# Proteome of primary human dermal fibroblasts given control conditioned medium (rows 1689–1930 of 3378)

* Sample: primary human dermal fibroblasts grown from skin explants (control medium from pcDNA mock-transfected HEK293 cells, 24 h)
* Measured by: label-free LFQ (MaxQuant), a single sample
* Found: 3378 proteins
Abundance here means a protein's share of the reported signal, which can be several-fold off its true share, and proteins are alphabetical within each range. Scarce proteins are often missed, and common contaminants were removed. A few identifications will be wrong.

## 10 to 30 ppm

| gene name | accession | description |
| --- | --- | --- |
| ACOT13 | Q9NPJ3 | Acyl-coenzyme A thioesterase 13 |
| ACOT2/ACOT1 | P49753 | Acyl-coenzyme A thioesterase 2, mitochondrial |
| ACP1 | P24666 | Low molecular weight phosphotyrosine protein phosphatase |
| ACP2 | P11117 | Lysosomal acid phosphatase |
| AFG3L2 | Q9Y4W6 | Mitochondrial inner membrane m-AAA protease component AFG3L2 |
| AGFG1 | P52594 | Arf-GAP domain and FG repeat-containing protein 1 |
| AIDA | Q96BJ3 | Axin interactor, dorsalization-associated protein |
| AK5 | Q9Y6K8 | Adenylate kinase isoenzyme 5 |
| AKT2 | P31751 | RAC-beta serine/threonine-protein kinase |
| ALAD | P13716 | Delta-aminolevulinic acid dehydratase |
| ALDH1L1 | O75891 | Cytosolic 10-formyltetrahydrofolate dehydrogenase |
| ALDH2 | P05091 | Aldehyde dehydrogenase, mitochondrial |
| ANKRD13A | Q8IZ07 | Ankyrin repeat domain-containing protein 13A |
| ANO10 | Q9NW15 | Anoctamin-10 |
| ARFGAP1 | Q8N6T3 | ADP-ribosylation factor GTPase-activating protein 1 |
| ARHGAP35 | Q9NRY4 | Rho GTPase-activating protein 35 |
| ARHGEF1 | Q92888 | Rho guanine nucleotide exchange factor 1 |
| ARL8B | Q9NVJ2 | ADP-ribosylation factor-like protein 8B |
| ARMCX3 | Q9UH62 | Armadillo repeat-containing X-linked protein 3 |
| ARPC5L | Q9BPX5 | Actin-related protein 2/3 complex subunit 5-like protein |
| ASCC3 | Q8N3C0 | Activating signal cointegrator 1 complex subunit 3 |
| ATE1 | O95260 | Arginyl-tRNA--protein transferase 1 |
| ATL2 | Q8NHH9 | Atlastin-2 |
| ATP6V1C1 | P21283 | V-type proton ATPase subunit C 1 |
| ATP6V1D | Q9Y5K8 | V-type proton ATPase subunit D |
| ATP6V1F | Q16864 | V-type proton ATPase subunit F |
| BAG6 | P46379 | Large proline-rich protein BAG6 |
| BLM | P54132 | RecQ-like DNA helicase BLM |
| BPNT2 | Q9NX62 | Golgi-resident adenosine 3',5'-bisphosphate 3'-phosphatase |
| C11orf68 | Q9H3H3 | UPF0696 protein C11orf68 |
| CAB39 | Q9Y376 | Calcium-binding protein 39 |
| CASP3 | P42574 | Caspase-3 |
| CAVIN2 | O95810 | Caveolae-associated protein 2 |
| CCAR1 | Q8IX12 | Cell division cycle and apoptosis regulator protein 1 |
| CCAR2 | Q8N163 | Cell cycle and apoptosis regulator protein 2 |
| CCDC50 | Q8IVM0 | Coiled-coil domain-containing protein 50 |
| CDK1 | P06493 | Cyclin-dependent kinase 1 |
| CHMP2B | Q9UQN3 | Charged multivesicular body protein 2b |
| CLINT1 | Q14677 | Clathrin interactor 1 |
| CNOT1 | A5YKK6 | CCR4-NOT transcription complex subunit 1 |
| COMMD2 | Q86X83 | COMM domain-containing protein 2 |
| COMMD9 | Q9P000 | COMM domain-containing protein 9 |
| COPG2 | Q9UBF2 | Coatomer subunit gamma-2 |
| COPS8 | Q99627 | COP9 signalosome complex subunit 8 |
| CPSF7 | Q8N684 | Cleavage and polyadenylation specificity factor subunit 7 |
| CTBP1 | Q13363 | C-terminal-binding protein 1 |
| CUL5 | Q93034 | Cullin-5 |
| DAGLB | Q8NCG7 | Diacylglycerol lipase-beta |
| DCTN6 | O00399 | Dynactin subunit 6 |
| DDX42 | Q86XP3 | ATP-dependent RNA helicase DDX42 |
| DFFA | O00273 | DNA fragmentation factor subunit alpha |
| DIABLO | Q9NR28 | Diablo IAP-binding mitochondrial protein |
| DNAJC7 | Q99615 | DnaJ homolog subfamily C member 7 |
| DNAJC8 | O75937 | DnaJ homolog subfamily C member 8 |
| DRG1 | Q9Y295 | Developmentally-regulated GTP-binding protein 1 |
| DTD1 | Q8TEA8 | D-aminoacyl-tRNA deacylase 1 |
| DTX3L | Q8TDB6 | E3 ubiquitin-protein ligase DTX3L |
| DYNLT1 | P63172 | Dynein light chain Tctex-type 1 |
| ECI1 | P42126 | Enoyl-CoA delta isomerase 1, mitochondrial |
| ECM1 | Q16610 | Extracellular matrix protein 1 |
| EDC4 | Q6P2E9 | Enhancer of mRNA-decapping protein 4 |
| EHBP1 | Q8NDI1 | EH domain-binding protein 1 |
| EIF2B2 | P49770 | Translation initiation factor eIF2B subunit beta |
| EIF2B3 | Q9NR50 | Translation initiation factor eIF2B subunit gamma |
| EIF2B5 | Q13144 | Translation initiation factor eIF2B subunit epsilon |
| ENOPH1 | Q9UHY7 | Enolase-phosphatase E1 |
| EPDR1 | Q9UM22 | Mammalian ependymin-related protein 1 |
| EPS8L2 | Q9H6S3 | Epidermal growth factor receptor kinase substrate 8-like protein 2 |
| ERC1 | Q8IUD2 | ELKS/Rab6-interacting/CAST family member 1 |
| EXOC2 | Q96KP1 | Exocyst complex component 2 |
| FAH | P16930 | Fumarylacetoacetase |
| FAHD1 | Q6P587 | Oxaloacetate tautomerase FAHD1, mitochondrial |
| FECH | P22830 | Ferrochelatase, mitochondrial |
| FKBP15 | Q5T1M5 | FK506-binding protein 15 |
| GAPVD1 | Q14C86 | GTPase-activating protein and VPS9 domain-containing protein 1 |
| GFM1 | Q96RP9 | Elongation factor G, mitochondrial |
| GFM2 | Q969S9 | Ribosome-releasing factor 2, mitochondrial |
| GGCT | O75223 | Gamma-glutamylcyclotransferase |
| GLIPR2 | Q9H4G4 | Golgi-associated plant pathogenesis-related protein 1 |
| GNB4 | Q9HAV0 | Guanine nucleotide-binding protein subunit beta-4 |
| GNG2 | P59768 | Guanine nucleotide-binding protein G(I)/G(S)/G(O) subunit gamma-2 |
| GNPNAT1 | Q96EK6 | Glucosamine 6-phosphate N-acetyltransferase |
| GOLGA2 | Q08379 | Golgin subfamily A member 2 |
| GOLGA4 | Q13439 | Golgin subfamily A member 4 |
| GRIPAP1 | Q4V328 | GRIP1-associated protein 1 |
| GSK3B | P49841 | Glycogen synthase kinase-3 beta |
| GYS1 | P13807 | Glycogen [starch] synthase, muscle |
| H3-3A | P84243 | Histone H3.3 |
| HBS1L | Q9Y450 | HBS1-like protein |
| HDAC2 | Q92769 | Histone deacetylase 2 |
| HECTD1 | Q9ULT8 | E3 ubiquitin-protein ligase HECTD1 |
| HNRNPC | P07910 | Heterogeneous nuclear ribonucleoproteins C1/C2 |
| HOOK3 | Q86VS8 | Protein Hook homolog 3 |
| HSD17B11 | Q8NBQ5 | Estradiol 17-beta-dehydrogenase 11 |
| HSPBP1 | Q9NZL4 | Hsp70-binding protein 1 |
| IAH1 | Q2TAA2 | Isoamyl acetate-hydrolyzing esterase 1 homolog |
| IDH3B | O43837 | Isocitrate dehydrogenase [NAD] subunit beta, mitochondrial |
| IDH3G | P51553 | Isocitrate dehydrogenase [NAD] subunit gamma, mitochondrial |
| IGBP1 | P78318 | Immunoglobulin-binding protein 1 |
| IGF2BP2 | Q9Y6M1 | Insulin-like growth factor 2 mRNA-binding protein 2 |
| ISG15 | P05161 | Ubiquitin-like protein ISG15 |
| IVL | P07476 | Involucrin |
| LAMC1 | P11047 | Laminin subunit gamma-1 |
| LANCL1 | O43813 | Glutathione S-transferase LANCL1 |
| LMOD1 | P29536 | Leiomodin-1 |
| LRRC40 | Q9H9A6 | Leucine-rich repeat-containing protein 40 |
| LSM2 | Q9Y333 | U6 snRNA-associated Sm-like protein LSm2 |
| LYPLA2 | O95372 | Acyl-protein thioesterase 2 |
| MAN2A1 | Q16706 | Alpha-mannosidase 2 |
| MATR3 | P43243 | Matrin-3 |
| METAP1 | P53582 | Methionine aminopeptidase 1 |
| MGAT1 | P26572 | Alpha-1,3-mannosyl-glycoprotein 2-beta-N-acetylglucosaminyltransferase |
| MGLL | Q99685 | Monoglyceride lipase |
| MIA3 | Q5JRA6 | Transport and Golgi organization protein 1 homolog |
| MICAL1 | Q8TDZ2 | [F-actin]-monooxygenase MICAL1 |
| MICOS10 | Q5TGZ0 | MICOS complex subunit MIC10 |
| MOB1A/MOB1B | Q9H8S9 | MOB kinase activator 1A |
| MOB4 | Q9Y3A3 | MOB-like protein phocein |
| MOXD1 | Q6UVY6 | DBH-like monooxygenase protein 1 |
| MSRB3 | Q8IXL7 | Methionine-R-sulfoxide reductase B3 |
| MYO5A | Q9Y4I1 | Unconventional myosin-Va |
| NAA50 | Q9GZZ1 | N-alpha-acetyltransferase 50 |
| NAGA | P17050 | Alpha-N-acetylgalactosaminidase |
| NAPG | Q99747 | Gamma-soluble NSF attachment protein |
| NCSTN | Q92542 | Nicastrin |
| NDRG3 | Q9UGV2 | Protein NDRG3 |
| NDUFA7 | O95182 | NADH dehydrogenase [ubiquinone] 1 alpha subcomplex subunit 7 |
| NDUFB5 | O43674 | NADH dehydrogenase [ubiquinone] 1 beta subcomplex subunit 5, mitochondrial |
| NDUFS8 | O00217 | NADH dehydrogenase [ubiquinone] iron-sulfur protein 8, mitochondrial |
| NDUFV2 | P19404 | NADH dehydrogenase [ubiquinone] flavoprotein 2, mitochondrial |
| NDUFV3 | P56181 | NADH dehydrogenase [ubiquinone] flavoprotein 3, mitochondrial |
| NFKB1 | P19838 | Nuclear factor NF-kappa-B p105 subunit |
| NIPSNAP1 | Q9BPW8 | Protein NipSnap homolog 1 |
| NR3C1 | P04150 | Glucocorticoid receptor |
| OGA | O60502 | Protein O-GlcNAcase |
| OSTC | Q9NRP0 | Oligosaccharyltransferase complex subunit OSTC |
| PAIP1 | Q9H074 | Polyadenylate-binding protein-interacting protein 1 |
| PALLD | Q8WX93 | Palladin |
| PARP1 | P09874 | Poly [ADP-ribose] polymerase 1 |
| PBDC1 | Q9BVG4 | Protein PBDC1 |
| PDGFRA | P16234 | Platelet-derived growth factor receptor alpha |
| PDXDC1 | Q6P996 | Pyridoxal-dependent decarboxylase domain-containing protein 1 |
| PIGS | Q96S52 | GPI-anchor transamidase component PIGS |
| PITPNA | Q00169 | Phosphatidylinositol transfer protein alpha isoform |
| PLIN2 | Q99541 | Perilipin-2 |
| PPM1G | O15355 | Protein phosphatase 1G |
| PPP2R5D | Q14738 | Serine/threonine-protein phosphatase 2A 56 kDa regulatory subunit delta isoform |
| PPP3R1 | P63098 | Calcineurin subunit B type 1 |
| PPP4C | P60510 | Serine/threonine-protein phosphatase 4 catalytic subunit |
| PRAF2 | O60831 | PRA1 family protein 2 |
| PRKAG1 | P54619 | 5'-AMP-activated protein kinase subunit gamma-1 |
| PRKRA | O75569 | Interferon-inducible double-stranded RNA-dependent protein kinase activator A |
| PRPF8 | Q6P2Q9 | Pre-mRNA-processing-splicing factor 8 |
| PRPS2 | P11908 | Ribose-phosphate pyrophosphokinase 2 |
| PSMF1 | Q92530 | Proteasome inhibitor PI31 subunit |
| PTGES2 | Q9H7Z7 | Prostaglandin E synthase 2 |
| PYCARD | Q9ULZ3 | Apoptosis-associated speck-like protein containing a CARD |
| RAB23 | Q9ULC3 | Ras-related protein Rab-23 |
| RAB31 | Q13636 | Ras-related protein Rab-31 |
| RAB34 | Q9BZG1 | Ras-related protein Rab-34 |
| RAB35 | Q15286 | Ras-related protein Rab-35 |
| RAB5A | P20339 | Ras-related protein Rab-5A |
| RANBP3 | Q9H6Z4 | Ran-binding protein 3 |
| RASA1 | P20936 | Ras GTPase-activating protein 1 |
| RBM39 | Q14498 | RNA-binding protein 39 |
| RBM8A | Q9Y5S9 | RNA-binding protein 8A |
| RCC2 | Q9P258 | Protein RCC2 |
| RIPK1 | Q13546 | Receptor-interacting serine/threonine-protein kinase 1 |
| RMDN1 | Q96DB5 | Regulator of microtubule dynamics protein 1 |
| RPA1 | P27694 | Replication protein A 70 kDa DNA-binding subunit |
| RPL22L1 | Q6P5R6 | Ribosomal protein eL22-like |
| RUFY1 | Q96T51 | RUN and FYVE domain-containing protein 1 |
| S100A8 | P05109 | Protein S100-A8 |
| SARNP | P82979 | SAP domain-containing ribonucleoprotein |
| SDF2L1 | Q9HCN8 | Stromal cell-derived factor 2-like protein 1 |
| SEC11A/SEC11B | P67812 | Signal peptidase complex catalytic subunit SEC11A |
| SEC16A | O15027 | Protein transport protein Sec16A |
| SEC24A | O95486 | Protein transport protein Sec24A |
| SELENBP1 | Q13228 | Methanethiol oxidase |
| SEPHS1 | P49903 | Selenide, water dikinase 1 |
| SERPINB8 | P50452 | Serpin B8 |
| SERPINE1 | P05121 | Plasminogen activator inhibitor 1 |
| SETD7 | Q8WTS6 | Histone-lysine N-methyltransferase SETD7 |
| SF3A2 | Q15428 | Splicing factor 3A subunit 2 |
| SGCD | Q92629 | Delta-sarcoglycan |
| SGTB | Q96EQ0 | Small glutamine-rich tetratricopeptide repeat-containing protein beta |
| SH3KBP1 | Q96B97 | SH3 domain-containing kinase-binding protein 1 |
| SKIC2 | Q15477 | Superkiller complex protein 2 |
| SKIC3 | Q6PGP7 | Superkiller complex protein 3 |
| SKIC8 | Q9GZS3 | Superkiller complex protein 8 |
| SLC12A4 | Q9UP95 | Solute carrier family 12 member 4 |
| SLC27A1 | Q6PCB7 | Long-chain fatty acid transport protein 1 |
| SLC35B2 | Q8TB61 | Adenosine 3'-phospho 5'-phosphosulfate transporter 1 |
| SMC1A | Q14683 | Structural maintenance of chromosomes protein 1A |
| SMC4 | Q9NTJ3 | Structural maintenance of chromosomes protein 4 |
| SNAP29 | O95721 | Synaptosomal-associated protein 29 |
| SNRPF | P62306 | Small nuclear ribonucleoprotein F |
| SORD | Q00796 | Sorbitol dehydrogenase |
| SRP19 | P09132 | Signal recognition particle 19 kDa protein |
| SRRM2 | Q9UQ35 | Serine/arginine repetitive matrix protein 2 |
| SRRT | Q9BXP5 | Serrate RNA effector molecule homolog |
| SSR1 | P43307 | Translocon-associated protein subunit alpha |
| STK24 | Q9Y6E0 | Serine/threonine-protein kinase 24 |
| STUB1 | Q9UNE7 | E3 ubiquitin-protein ligase CHIP |
| STX5 | Q13190 | Syntaxin-5 |
| SUN2 | Q9UH99 | SUN domain-containing protein 2 |
| SYNE1 | Q8NF91 | Nesprin-1 |
| TAP2 | Q03519 | Antigen peptide transporter 2 |
| TBC1D13 | Q9NVG8 | TBC1 domain family member 13 |
| TBC1D15 | Q8TC07 | TBC1 domain family member 15 |
| TBC1D23 | Q9NUY8 | TBC1 domain family member 23 |
| TBC1D9B | Q66K14 | TBC1 domain family member 9B |
| TCIRG1 | Q13488 | V-type proton ATPase 116 kDa subunit a 3 |
| TGFB1I1 | O43294 | Transforming growth factor beta-1-induced transcript 1 protein |
| TIMM13 | Q9Y5L4 | Mitochondrial import inner membrane translocase subunit Tim13 |
| TM9SF4 | Q92544 | Transmembrane 9 superfamily member 4 |
| TMED5 | Q9Y3A6 | Transmembrane emp24 domain-containing protein 5 |
| TMEM41B | Q5BJD5 | Transmembrane protein 41B |
| TMX1 | Q9H3N1 | Thioredoxin-related transmembrane protein 1 |
| TNS3 | Q68CZ2 | Tensin-3 |
| TOLLIP | Q9H0E2 | Toll-interacting protein |
| TOR1AIP2 | Q8NFQ8 | Torsin-1A-interacting protein 2 |
| TP53I11 | E9PNB3 | Tumor protein p53-inducible protein 11 |
| TRAPPC3 | O43617 | Trafficking protein particle complex subunit 3 |
| TRIP10 | Q15642 | Cdc42-interacting protein 4 |
| TRIP13 | Q15645 | Pachytene checkpoint protein 2 homolog |
| TSFM | P43897 | Elongation factor Ts, mitochondrial |
| TTN | Q8WZ42 | Titin |
| TUBA4A | P68366 | Tubulin alpha-4A chain |
| TYMP | P19971 | Thymidine phosphorylase |
| UAP1L1 | Q3KQV9 | UDP-N-acetylhexosamine pyrophosphorylase-like protein 1 |
| UBA3 | Q8TBC4 | NEDD8-activating enzyme E1 catalytic subunit |
| UBA52 | P62987 | Ubiquitin-ribosomal protein eL40 fusion protein |
| UBE2L6 | O14933 | Ubiquitin/ISG15-conjugating enzyme E2 L6 |
| UCHL3 | P15374 | Ubiquitin carboxyl-terminal hydrolase isozyme L3 |
| UQCRQ | O14949 | Cytochrome b-c1 complex subunit 8 |
| USP15 | Q9Y4E8 | Ubiquitin carboxyl-terminal hydrolase 15 |
| VPS35L | Q7Z3J2 | VPS35 endosomal protein-sorting factor-like |
| WIPI1 | Q5MNZ9 | WD repeat domain phosphoinositide-interacting protein 1 |
| XRN2 | Q9H0D6 | 5'-3' exoribonuclease 2 |
| YIF1A | O95070 | Protein YIF1A |
| YTHDF3 | Q7Z739 | YTH domain-containing family protein 3 |